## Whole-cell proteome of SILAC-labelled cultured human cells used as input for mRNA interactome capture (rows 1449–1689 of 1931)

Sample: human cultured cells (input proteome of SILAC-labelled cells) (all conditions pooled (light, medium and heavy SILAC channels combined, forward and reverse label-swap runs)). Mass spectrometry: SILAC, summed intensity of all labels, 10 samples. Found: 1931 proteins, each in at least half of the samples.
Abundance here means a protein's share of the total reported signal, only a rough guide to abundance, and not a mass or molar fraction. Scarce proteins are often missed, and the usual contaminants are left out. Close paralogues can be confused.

1449. PREP (Prolyl endopeptidase)	25 ppm, seen in 8 of 10
1450. DECR1 (2,4-dienoyl-CoA reductase [(3E)-enoyl-CoA-producing], mitochondrial)	25 ppm
1451. DBNL (Drebrin-like protein)	25 ppm
1452. TOMM34 (Mitochondrial import receptor subunit TOM34)	25 ppm
1453. MRPL43 (Large ribosomal subunit protein mL43)	25 ppm, seen in 8 of 10
1454. PPME1 (Protein phosphatase methylesterase 1)	24 ppm, seen in 9 of 10
1455. TUBB2A (Tubulin beta-2A chain)	24 ppm, seen in 7 of 10
1456. DNAAF5 (Dynein axonemal assembly factor 5)	24 ppm, seen in 8 of 10
1457. TWF1 (Twinfilin-1)	24 ppm
1458. KRR1 (KRR1 small subunit processome component homolog)	24 ppm, seen in 9 of 10
1459. ARPC1A (Actin-related protein 2/3 complex subunit 1A)	24 ppm
1460. MMTAG2 (Multiple myeloma tumor-associated protein 2)	24 ppm, seen in 9 of 10
1461. NCAPH (Condensin complex subunit 2)	24 ppm
1462. LYPLA1 (Acyl-protein thioesterase 1)	24 ppm, seen in 8 of 10
1463. PRPF3 (U4/U6 small nuclear ribonucleoprotein Prp3)	24 ppm, seen in 8 of 10
1464. ARL8B/ARL8A (ADP-ribosylation factor-like protein 8B)	24 ppm
1465. SNX5 (Sorting nexin-5)	24 ppm, seen in 9 of 10
1466. TBL2 (Transducin beta-like protein 2)	24 ppm, seen in 9 of 10
1467. ILKAP (Integrin-linked kinase-associated serine/threonine phosphatase 2C)	24 ppm, seen in 9 of 10
1468. UBA3 (NEDD8-activating enzyme E1 catalytic subunit)	24 ppm
1469. CPT2 (Carnitine O-palmitoyltransferase 2, mitochondrial)	24 ppm, seen in 9 of 10
1470. PPT1 (Palmitoyl-protein thioesterase 1)	24 ppm, seen in 9 of 10
1471. CHAF1B (Chromatin assembly factor 1 subunit B)	24 ppm, seen in 9 of 10
1472. CTCF (Transcriptional repressor CTCF)	23 ppm, seen in 9 of 10
1473. EXOSC3 (Exosome complex component RRP40)	23 ppm, seen in 6 of 10
1474. HEXB (Beta-hexosaminidase subunit beta)	23 ppm, seen in 9 of 10
1475. YARS2 (Tyrosine--tRNA ligase, mitochondrial)	23 ppm, seen in 9 of 10
1476. PBDC1 (Protein PBDC1)	23 ppm, seen in 9 of 10
1477. BAX (Apoptosis regulator BAX)	23 ppm, seen in 9 of 10
1478. TXNL1 (Thioredoxin-like protein 1)	23 ppm, seen in 8 of 10
1479. NDUFS6 (NADH dehydrogenase [ubiquinone] iron-sulfur protein 6, mitochondrial)	23 ppm, seen in 8 of 10
1480. TIMM8B (Mitochondrial import inner membrane translocase subunit Tim8 B)	23 ppm, seen in 9 of 10
1481. GTPBP1 (GTP-binding protein 1)	23 ppm, seen in 9 of 10
1482. TMEM33 (Transmembrane protein 33)	23 ppm
1483. LAMTOR3 (Ragulator complex protein LAMTOR3)	23 ppm, seen in 9 of 10
1484. MRPL48 (Large ribosomal subunit protein mL48)	23 ppm
1485. PDCD10 (Programmed cell death protein 10)	23 ppm, seen in 8 of 10
1486. MAP1B (Microtubule-associated protein 1B)	22 ppm
1487. DDX52 (Probable ATP-dependent RNA helicase DDX52)	22 ppm
1488. IBA57 (Iron-sulfur cluster assembly factor IBA57, mitochondrial)	22 ppm, seen in 9 of 10
1489. RIDA (2-iminobutanoate/2-iminopropanoate deaminase)	22 ppm, seen in 9 of 10
1490. HLA-C (HLA class I histocompatibility antigen, C alpha chain)	22 ppm, seen in 9 of 10
1491. UNC45A (Protein unc-45 homolog A)	22 ppm, seen in 9 of 10
1492. EXOSC9 (Exosome complex component RRP45)	22 ppm
1493. ARF5 (ADP-ribosylation factor 5)	22 ppm, seen in 9 of 10
1494. EIF2A (Eukaryotic translation initiation factor 2A)	22 ppm
1495. EXOSC5 (Exosome complex component RRP46)	22 ppm
1496. ZYX (Zyxin)	22 ppm, seen in 9 of 10
1497. MRPS14 (Small ribosomal subunit protein uS14m)	22 ppm, seen in 7 of 10
1498. NCOA5 (Nuclear receptor coactivator 5)	22 ppm, seen in 8 of 10
1499. ACOT13 (Acyl-coenzyme A thioesterase 13)	22 ppm
1500. CNPY2 (Protein canopy homolog 2)	22 ppm, seen in 9 of 10
1501. TMED4 (Transmembrane emp24 domain-containing protein 4)	22 ppm, seen in 8 of 10
1502. MRPL47 (Large ribosomal subunit protein uL29m)	21 ppm, seen in 8 of 10
1503. IGF2BP2 (Insulin-like growth factor 2 mRNA-binding protein 2)	21 ppm, seen in 6 of 10
1504. GGH (Gamma-glutamyl hydrolase)	21 ppm
1505. MRPL2 (Large ribosomal subunit protein uL2m)	21 ppm, seen in 7 of 10
1506. NDUFB4 (NADH dehydrogenase [ubiquinone] 1 beta subcomplex subunit 4)	21 ppm
1507. SMARCE1 (SWI/SNF-related matrix-associated actin-dependent regulator of chromatin subfamily E member 1)	21 ppm, seen in 9 of 10
1508. MTA1 (Metastasis-associated protein MTA1)	21 ppm, seen in 9 of 10
1509. ATP6V0D1 (V-type proton ATPase subunit d 1)	21 ppm, seen in 8 of 10
1510. MRPL24 (Large ribosomal subunit protein uL24m)	21 ppm, seen in 7 of 10
1511. FLOT2 (Flotillin-2)	21 ppm, seen in 9 of 10
1512. PRKACA/PRKACB (cAMP-dependent protein kinase catalytic subunit alpha)	21 ppm, seen in 9 of 10
1513. DPYSL2 (Dihydropyrimidinase-related protein 2)	21 ppm, seen in 9 of 10
1514. PEPD (Xaa-Pro dipeptidase)	21 ppm
1515. NCSTN (Nicastrin)	21 ppm
1516. GNPNAT1 (Glucosamine 6-phosphate N-acetyltransferase)	21 ppm, seen in 9 of 10
1517. DDX23 (Probable ATP-dependent RNA helicase DDX23)	21 ppm, seen in 9 of 10
1518. MRPS2 (Small ribosomal subunit protein uS2m)	21 ppm
1519. PPIG (Peptidyl-prolyl cis-trans isomerase G)	20 ppm, seen in 8 of 10
1520. CARHSP1 (Calcium-regulated heat-stable protein 1)	20 ppm, seen in 8 of 10
1521. DHRS7 (Dehydrogenase/reductase SDR family member 7)	20 ppm, seen in 9 of 10
1522. EXOSC6 (Exosome complex component MTR3)	20 ppm, seen in 9 of 10
1523. RBM22 (Pre-mRNA-splicing factor RBM22)	20 ppm, seen in 9 of 10
1524. NCBP1 (Nuclear cap-binding protein subunit 1)	20 ppm, seen in 8 of 10
1525. UPF3B (Regulator of nonsense transcripts 3B)	20 ppm, seen in 8 of 10
1526. STT3B (Dolichyl-diphosphooligosaccharide--protein glycosyltransferase subunit STT3B)	20 ppm, seen in 9 of 10
1527. POLDIP2 (Polymerase delta-interacting protein 2)	20 ppm, seen in 9 of 10
1528. ISOC1 (Isochorismatase domain-containing protein 1)	20 ppm
1529. SYMPK (Symplekin)	20 ppm
1530. EMC1 (ER membrane protein complex subunit 1)	20 ppm
1531. PDCD4 (Programmed cell death protein 4)	20 ppm
1532. ZC3H14 (Zinc finger CCCH domain-containing protein 14)	20 ppm
1533. SNX6 (Sorting nexin-6)	20 ppm
1534. CYRIB (CYFIP-related Rac1 interactor B)	19 ppm, seen in 9 of 10
1535. GPD2 (Glycerol-3-phosphate dehydrogenase, mitochondrial)	19 ppm, seen in 9 of 10
1536. PSMF1 (Proteasome inhibitor PI31 subunit)	19 ppm, seen in 6 of 10
1537. APEH (Acylamino-acid-releasing enzyme)	19 ppm
1538. NUP58 (Nucleoporin p58/p45)	19 ppm, seen in 8 of 10
1539. GAR1 (H/ACA ribonucleoprotein complex subunit 1)	19 ppm, seen in 8 of 10
1540. DNTTIP2 (Deoxynucleotidyltransferase terminal-interacting protein 2)	19 ppm, seen in 7 of 10
1541. TXLNA (Alpha-taxilin)	19 ppm, seen in 7 of 10
1542. CLTB (Clathrin light chain B)	19 ppm, seen in 9 of 10
1543. IFT25 (Intraflagellar transport protein 25 homolog)	19 ppm, seen in 9 of 10
1544. UQCC2 (Ubiquinol-cytochrome c reductase complex assembly factor 2)	19 ppm, seen in 7 of 10
1545. BID (BH3-interacting domain death agonist)	19 ppm, seen in 8 of 10
1546. SLC7A1 (High affinity cationic amino acid transporter 1)	19 ppm, seen in 9 of 10
1547. NUP35 (Nucleoporin NUP35)	19 ppm, seen in 8 of 10
1548. SEC11A (Signal peptidase complex catalytic subunit SEC11A)	19 ppm, seen in 9 of 10
1549. CA8 (Carbonic anhydrase-related protein)	19 ppm, seen in 7 of 10
1550. MGST3 (Glutathione S-transferase 3, mitochondrial)	19 ppm, seen in 8 of 10
1551. USP10 (Ubiquitin carboxyl-terminal hydrolase 10)	19 ppm
1552. SART1 (U4/U6.U5 tri-snRNP-associated protein 1)	19 ppm, seen in 7 of 10
1553. OXCT1 (Succinyl-CoA:3-ketoacid coenzyme A transferase 1, mitochondrial)	19 ppm
1554. MRPL23 (Large ribosomal subunit protein uL23m)	19 ppm, seen in 8 of 10
1555. FAHD1 (Oxaloacetate tautomerase FAHD1, mitochondrial)	19 ppm, seen in 8 of 10
1556. CDK5 (Cyclin-dependent kinase 5)	19 ppm
1557. VAMP7 (Vesicle-associated membrane protein 7)	18 ppm, seen in 7 of 10
1558. AARS2 (Alanine--tRNA ligase, mitochondrial)	18 ppm, seen in 9 of 10
1559. CD276 (CD276 antigen)	18 ppm, seen in 8 of 10
1560. TPM2 (Tropomyosin beta chain)	18 ppm, seen in 9 of 10
1561. NUCB2 (Nucleobindin-2)	18 ppm, seen in 8 of 10
1562. ECI2 (Enoyl-CoA delta isomerase 2)	18 ppm, seen in 8 of 10
1563. UTP18 (U3 small nucleolar RNA-associated protein 18 homolog)	18 ppm, seen in 7 of 10
1564. DHCR7 (7-dehydrocholesterol reductase)	18 ppm, seen in 8 of 10
1565. NXF1 (Nuclear RNA export factor 1)	18 ppm, seen in 9 of 10
1566. CD99 (CD99 antigen)	18 ppm, seen in 7 of 10
1567. PRPF4 (U4/U6 small nuclear ribonucleoprotein Prp4)	18 ppm, seen in 8 of 10
1568. NEFL (Neurofilament light polypeptide)	18 ppm, seen in 9 of 10
1569. CLPB (Mitochondrial disaggregase)	18 ppm
1570. LAMP1 (Lysosome-associated membrane glycoprotein 1)	18 ppm, seen in 8 of 10
1571. SCRN1 (Secernin-1)	18 ppm, seen in 8 of 10
1572. KLC1 (Kinesin light chain 1)	17 ppm, seen in 8 of 10
1573. MRPS34 (Small ribosomal subunit protein mS34)	17 ppm, seen in 8 of 10
1574. CDC73 (Parafibromin)	17 ppm
1575. CALD1 (Caldesmon)	17 ppm, seen in 9 of 10
1576. NAE1 (NEDD8-activating enzyme E1 regulatory subunit)	17 ppm, seen in 9 of 10
1577. NUDT4B/NUDT11/NUDT10/… (Diphosphoinositol polyphosphate phosphohydrolase NUDT4B)	17 ppm, seen in 8 of 10
1578. BTF3L4 (Transcription factor BTF3 homolog 4)	17 ppm, seen in 7 of 10
1579. DDX42 (ATP-dependent RNA helicase DDX42)	17 ppm, seen in 8 of 10
1580. QDPR (Dihydropteridine reductase)	17 ppm, seen in 7 of 10
1581. MMAB (Corrinoid adenosyltransferase MMAB)	17 ppm, seen in 9 of 10
1582. WDR5 (WD repeat-containing protein 5)	17 ppm
1583. BYSL (Bystin)	17 ppm, seen in 9 of 10
1584. MRPL13 (Large ribosomal subunit protein uL13m)	17 ppm, seen in 7 of 10
1585. NOL9 (Polynucleotide 5'-hydroxyl-kinase NOL9)	17 ppm, seen in 8 of 10
1586. PPIL4 (Peptidyl-prolyl cis-trans isomerase-like 4)	17 ppm
1587. PPP1R7 (Protein phosphatase 1 regulatory subunit 7)	16 ppm, seen in 7 of 10
1588. SAFB2 (Scaffold attachment factor B2)	16 ppm, seen in 8 of 10
1589. RFC5 (Replication factor C subunit 5)	16 ppm, seen in 8 of 10
1590. NLN (Neurolysin, mitochondrial)	16 ppm
1591. MOGS (Mannosyl-oligosaccharide glucosidase)	16 ppm
1592. MRPS35 (Small ribosomal subunit protein mS35)	16 ppm, seen in 7 of 10
1593. EXOSC7 (Exosome complex component RRP42)	16 ppm, seen in 9 of 10
1594. MFAP1 (Microfibrillar-associated protein 1)	16 ppm, seen in 5 of 10
1595. RPL26L1 (Ribosomal protein uL24-like)	16 ppm, seen in 7 of 10
1596. THOC2 (THO complex subunit 2)	16 ppm, seen in 9 of 10
1597. ALDH5A1 (Succinate-semialdehyde dehydrogenase, mitochondrial)	16 ppm, seen in 8 of 10
1598. STAU1 (Double-stranded RNA-binding protein Staufen homolog 1)	16 ppm, seen in 8 of 10
1599. SH3BGRL3 (SH3 domain-binding glutamic acid-rich-like protein 3)	16 ppm, seen in 5 of 10
1600. IDE (Insulin-degrading enzyme)	16 ppm, seen in 8 of 10
1601. SUMO4 (Small ubiquitin-related modifier 4)	16 ppm, seen in 5 of 10
1602. NCAPD2 (Condensin complex subunit 1)	15 ppm, seen in 8 of 10
1603. NIF3L1 (NIF3-like protein 1)	15 ppm, seen in 8 of 10
1604. SUPT5H (Transcription elongation factor SPT5)	15 ppm, seen in 9 of 10
1605. RSL24D1 (Probable ribosome biogenesis protein RLP24)	15 ppm, seen in 8 of 10
1606. DDX56 (Probable ATP-dependent RNA helicase DDX56)	15 ppm, seen in 7 of 10
1607. AASDHPPT (L-aminoadipate-semialdehyde dehydrogenase-phosphopantetheinyl transferase)	15 ppm, seen in 8 of 10
1608. SCCPDH (Saccharopine dehydrogenase-like oxidoreductase)	15 ppm, seen in 8 of 10
1609. GALK1 (Galactokinase)	15 ppm, seen in 7 of 10
1610. TSR1 (Pre-rRNA-processing protein TSR1 homolog)	15 ppm, seen in 8 of 10
1611. TUBG1/TUBG2 (Tubulin gamma-1 chain)	15 ppm, seen in 7 of 10
1612. MCFD2 (Multiple coagulation factor deficiency protein 2)	15 ppm, seen in 9 of 10
1613. DPM1 (Dolichol-phosphate mannosyltransferase subunit 1)	15 ppm, seen in 9 of 10
1614. OXSR1 (Serine/threonine-protein kinase OSR1)	15 ppm, seen in 9 of 10
1615. FMR1 (Fragile X messenger ribonucleoprotein 1)	15 ppm, seen in 8 of 10
1616. IMPA1 (Inositol monophosphatase 1)	15 ppm, seen in 8 of 10
1617. COA6 (Cytochrome c oxidase assembly factor 6 homolog)	15 ppm, seen in 8 of 10
1618. NTMT1 (N-terminal Xaa-Pro-Lys N-methyltransferase 1)	15 ppm
1619. ALDH1L2 (Mitochondrial 10-formyltetrahydrofolate dehydrogenase)	15 ppm, seen in 9 of 10
1620. PRAF2 (PRA1 family protein 2)	15 ppm, seen in 6 of 10
1621. DYNLT1 (Dynein light chain Tctex-type 1)	15 ppm, seen in 8 of 10
1622. CTNNA2 (Catenin alpha-2)	15 ppm, seen in 9 of 10
1623. EIF2AK2 (Interferon-induced, double-stranded RNA-activated protein kinase)	15 ppm, seen in 8 of 10
1624. NRAS (GTPase NRas)	15 ppm
1625. CZIB (CXXC motif containing zinc binding protein)	15 ppm, seen in 8 of 10
1626. POFUT1 (GDP-fucose protein O-fucosyltransferase 1)	15 ppm, seen in 9 of 10
1627. AP3D1 (AP-3 complex subunit delta-1)	14 ppm
1628. SEC23IP (SEC23-interacting protein)	14 ppm, seen in 7 of 10
1629. RBFOX2 (RNA binding protein fox-1 homolog 2)	14 ppm, seen in 8 of 10
1630. PRRC2C (Protein PRRC2C)	14 ppm, seen in 9 of 10
1631. MRPS16 (Small ribosomal subunit protein bS16m)	14 ppm, seen in 9 of 10
1632. MRPS28 (Small ribosomal subunit protein bS1m)	14 ppm, seen in 9 of 10
1633. HSPBP1 (Hsp70-binding protein 1)	14 ppm, seen in 8 of 10
1634. SIGMAR1 (Sigma non-opioid intracellular receptor 1)	14 ppm, seen in 6 of 10
1635. ENOPH1 (Enolase-phosphatase E1)	14 ppm, seen in 9 of 10
1636. GAPVD1 (GTPase-activating protein and VPS9 domain-containing protein 1)	14 ppm, seen in 7 of 10
1637. MRPL38 (Large ribosomal subunit protein mL38)	14 ppm
1638. AP2A1 (AP-2 complex subunit alpha-1)	14 ppm, seen in 7 of 10
1639. ARL1 (ADP-ribosylation factor-like protein 1)	14 ppm, seen in 8 of 10
1640. ERLIN1 (Erlin-1)	14 ppm, seen in 9 of 10
1641. HCCS (Holocytochrome c-type synthase)	14 ppm, seen in 8 of 10
1642. PYGB (Glycogen phosphorylase, brain form)	14 ppm, seen in 8 of 10
1643. GALNT2 (Polypeptide N-acetylgalactosaminyltransferase 2)	14 ppm, seen in 8 of 10
1644. MTX1 (Metaxin-1)	14 ppm, seen in 9 of 10
1645. UFL1 (E3 UFM1-protein ligase 1)	14 ppm, seen in 8 of 10
1646. SNAP29 (Synaptosomal-associated protein 29)	14 ppm, seen in 8 of 10
1647. GEMIN5 (Gem-associated protein 5)	14 ppm, seen in 9 of 10
1648. RMDN1 (Regulator of microtubule dynamics protein 1)	13 ppm, seen in 8 of 10
1649. GADD45GIP1 (Large ribosomal subunit protein mL64)	13 ppm, seen in 8 of 10
1650. DHFR (Dihydrofolate reductase)	13 ppm, seen in 8 of 10
1651. EMC2 (ER membrane protein complex subunit 2)	13 ppm, seen in 8 of 10
1652. SRP19 (Signal recognition particle 19 kDa protein)	13 ppm, seen in 9 of 10
1653. NOL7 (U3 small nucleolar RNA-associated protein NOL7)	13 ppm, seen in 7 of 10
1654. MESD (LRP chaperone MESD)	13 ppm, seen in 8 of 10
1655. LIMA1 (LIM domain and actin-binding protein 1)	13 ppm, seen in 7 of 10
1656. RFC1 (Replication factor C subunit 1)	13 ppm, seen in 9 of 10
1657. M6PR (Cation-dependent mannose-6-phosphate receptor)	13 ppm, seen in 8 of 10
1658. B2M (Beta-2-microglobulin)	13 ppm, seen in 7 of 10
1659. GET3 (ATPase GET3)	13 ppm, seen in 6 of 10
1660. PITPNA (Phosphatidylinositol transfer protein alpha isoform)	13 ppm, seen in 5 of 10
1661. SEC24C (Protein transport protein Sec24C)	13 ppm, seen in 9 of 10
1662. HLA-A (HLA class I histocompatibility antigen, A alpha chain)	13 ppm, seen in 7 of 10
1663. LAS1L (Ribosomal biogenesis protein LAS1L)	13 ppm, seen in 5 of 10
1664. CRK (Adapter molecule crk)	13 ppm, seen in 8 of 10
1665. LIG3 (DNA ligase 3)	13 ppm
1666. PROCR (Endothelial protein C receptor)	13 ppm, seen in 6 of 10
1667. CDH2 (Cadherin-2)	13 ppm, seen in 8 of 10
1668. DCAF7 (DDB1- and CUL4-associated factor 7)	13 ppm, seen in 9 of 10
1669. DNAJC19 (Mitochondrial import inner membrane translocase subunit TIM14)	13 ppm
1670. MRPS5 (Small ribosomal subunit protein uS5m)	13 ppm, seen in 6 of 10
1671. MRPL10 (Large ribosomal subunit protein uL10m)	13 ppm, seen in 6 of 10
1672. PFDN4 (Prefoldin subunit 4)	13 ppm, seen in 7 of 10
1673. CPSF3 (Cleavage and polyadenylation specificity factor subunit 3)	13 ppm
1674. SMARCA4 (SWI/SNF-related matrix-associated actin-dependent regulator of chromatin subfamily A member 4)	13 ppm, seen in 6 of 10
1675. PEA15 (Astrocytic phosphoprotein PEA-15)	12 ppm, seen in 6 of 10
1676. RCL1 (RNA 3'-terminal phosphate cyclase-like protein)	12 ppm, seen in 8 of 10
1677. ACO1 (Cytoplasmic aconitate hydratase)	12 ppm
1678. CUL1 (Cullin-1)	12 ppm, seen in 7 of 10
1679. CAPZA2 (F-actin-capping protein subunit alpha-2)	12 ppm, seen in 6 of 10
1680. GCLM (Glutamate--cysteine ligase regulatory subunit)	12 ppm, seen in 7 of 10
1681. CMC1 (COX assembly mitochondrial protein homolog)	12 ppm, seen in 6 of 10
1682. RIF1 (Telomere-associated protein RIF1)	12 ppm, seen in 7 of 10
1683. ROCK1 (Rho-associated protein kinase 1)	12 ppm, seen in 5 of 10
1684. MBD3 (Methyl-CpG-binding domain protein 3)	12 ppm, seen in 7 of 10
1685. YTHDF3 (YTH domain-containing family protein 3)	12 ppm, seen in 8 of 10
1686. EPB41L3 (Band 4.1-like protein 3)	12 ppm, seen in 6 of 10
1687. WDR46 (WD repeat-containing protein 46)	12 ppm, seen in 8 of 10
1688. BACC1 (BPTF-associated chromatin complex component 1)	12 ppm, seen in 7 of 10
1689. NDUFA7 (NADH dehydrogenase [ubiquinone] 1 alpha subcomplex subunit 7)	12 ppm, seen in 5 of 10